== Mus musculus Kcna4, Potassium voltage-gated channel subfamily A member 4 ==

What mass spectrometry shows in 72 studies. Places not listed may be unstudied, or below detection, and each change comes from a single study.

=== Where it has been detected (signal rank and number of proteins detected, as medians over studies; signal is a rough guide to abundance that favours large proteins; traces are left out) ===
striatum [no. 2200 of 6100 (6 studies, 550 to 3000)]
nucleus accumbens [no. 2500 of 5400 (1 study)]
cultured hippocampal neurons [no. 2300 of 4400 (1 study)]
cerebral cortex [no. 3000 of 7000 (5 studies, 2300 to 4200)]
brain [no. 2800 of 6000 (26 studies, middle half 2400 to 3300)]
skeletal muscle [no. 2600 of 4600 (1 study)]
hippocampus [no. 2800 of 5300 (22 studies, middle half 2200 to 3200)]
cortex [no. 2700 of 4200 (1 study)]
thalamus [no. 4100 of 8800 (1 study)]
hippocampal neurons [no. 4100 of 8000 (1 study)]
prefrontal cortex [no. 3800 of 6300 (2 studies, 3600 to 3900)]
hypothalamus [no. 4100 of 7100 (3 studies, 3100 to 4600)]
forebrain [no. 4900 of 7600 (1 study)]
primary neurons [no. 5500 of 9200 (1 study)]
cortical neurons [no. 5400 of 8600 (1 study)]
liver [no. 5900 of 9600 (2 studies, 5400 to 6500)]
kidney [no. 7100 of 11000 (1 study)]

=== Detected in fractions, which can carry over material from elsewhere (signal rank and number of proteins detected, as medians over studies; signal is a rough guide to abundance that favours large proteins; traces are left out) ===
hippocampus, synaptosomes [no. 810 of 8100 (1 study)]
cerebral cortex, synaptosomes [no. 970 of 8100 (1 study)]
cerebral cortex, synaptoneurosomes [no. 1400 of 8600 (1 study)]
striatum, synaptosomes [no. 2000 of 7800 (1 study)]
cerebral cortex, cytosol [no. 2100 of 8200 (1 study)]

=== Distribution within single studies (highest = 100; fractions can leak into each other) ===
brain 100, liver 20, kidney 17
brain 100, liver 35, kidney 27
striatum 100, septum 78, hippocampus 78, frontal cortex 78, down to cerebellum 13

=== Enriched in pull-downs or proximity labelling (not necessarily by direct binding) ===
BioID streptavidin pull-downs from cultured mouse cortical neurons; RHEB BioID pull-down vs luciferase BioID control: 2.2x (n=3)
biotin-phenol proximity-labeled streptavidin pull-downs from AAV-infected primary mouse cortical neurons; APEX2-CDK3 proximity labeling vs control AAV: 3.3x (n=3)
biotinylated proteins captured from hippocampal CA1 pyramidal neurons of mice; PSD95 intrabody-TurboID vs control TurboID, wild-type mice, 1 month: 4.3x (n=4)
biotinylated proteins captured from hippocampal CA1 pyramidal neurons of mice; PSD95 intrabody-TurboID vs control TurboID, AppNL-G-F mice, 1 month: 4.8x (n=4)
biotinylated proteins captured from hippocampal CA1 pyramidal neurons of mice; PSD95 intrabody-TurboID vs control TurboID, wild-type mice, 6 months: 3.1x (n=4)
biotinylated proteins captured from hippocampal CA1 pyramidal neurons of mice; PSD95 intrabody-TurboID vs control TurboID, AppNL-G-F mice, 6 months: 3x (n=4); this study has 3 more such comparisons
anti-FLAG pull-downs from hippocampus of P150 mice; PSD95-FLAG pull-down vs no-FLAG control: quantified only in P150 hippocampus WT (n=3)

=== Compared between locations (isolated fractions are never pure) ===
Mus musculus; cerebellum vs frontal cortex: 6x lower (n=8)
Mus musculus; kidney vs brain: 5.9x lower (n=2)
Mus musculus; kidney vs brain: 3.8x lower (n=2)
Mus musculus; liver vs brain: 5x lower (n=2)
Mus musculus; liver vs brain: 2.9x lower (n=2)